# BP1296 – Lipoprotein, Bordetella pertussis [Q7VYM2]

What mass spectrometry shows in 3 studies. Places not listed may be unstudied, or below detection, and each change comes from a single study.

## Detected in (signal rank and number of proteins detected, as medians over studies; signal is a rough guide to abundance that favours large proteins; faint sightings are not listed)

- cultured cells; rank 520 of 1500 (3 studies, 160 to 720)

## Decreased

- hfq deletion vs wild type, both in iron-replete medium [Bordetella pertussis Tohama I cultured in Steiner-Scholte medium]: 1.7-fold (n=4)
- hfq deletion vs wild type, both in iron-depleted medium [Bordetella pertussis Tohama I cultured in Steiner-Scholte medium]: 1.7-fold (n=4)